**Zymomonas mobilis ZMO1853 – Dihydrodipicolinate synthetase**

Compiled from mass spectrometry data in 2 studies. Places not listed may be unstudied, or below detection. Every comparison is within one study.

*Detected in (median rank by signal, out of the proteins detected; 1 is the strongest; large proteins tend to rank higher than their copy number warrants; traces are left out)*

cultured cells	no. 980 of 1500 (1 study)

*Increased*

0.8 M ethanol vs untreated minimal medium [Zymomonas mobilis ZM4 cultures grown anaerobically]: 1.7-fold (n=3)
0.1 M isobutanol vs untreated minimal medium [Zymomonas mobilis ZM4 cultures grown anaerobically]: 2.4-fold (n=4)
0.15 M isobutanol vs untreated minimal medium [Zymomonas mobilis ZM4 cultures grown anaerobically]: 2.3-fold (n=4)